**Charged multivesicular body protein 5 (CHMP5), Bos taurus [F1MZV2]**

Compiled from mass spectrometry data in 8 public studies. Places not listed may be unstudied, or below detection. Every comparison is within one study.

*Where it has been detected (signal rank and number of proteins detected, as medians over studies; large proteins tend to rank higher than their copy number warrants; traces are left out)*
* myoblasts | #400 of 4800 (1 study)
* 8-12 cell embryo | #850 of 1600 (1 study)
* testis | #1800 of 4400 (1 study)
* 4-6 cell embryo | #1100 of 1600 (1 study)
* MDBK cells (Bos taurus with Caprine alphaherpesvirus 1) | #1700 of 3100 (1 study)
* MDBK cells | #1800 of 3100 (1 study)
* arcuate nucleus | #2400 of 4300 (1 study)
* anterior pituitary | #2600 of 3800 (1 study)

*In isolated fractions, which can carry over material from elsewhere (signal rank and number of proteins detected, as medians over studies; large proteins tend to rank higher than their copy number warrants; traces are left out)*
* rod outer segments, membranes | #430 of 2900 (1 study)
* uterine fluid, extracellular vesicles | #450 of 2100 (1 study)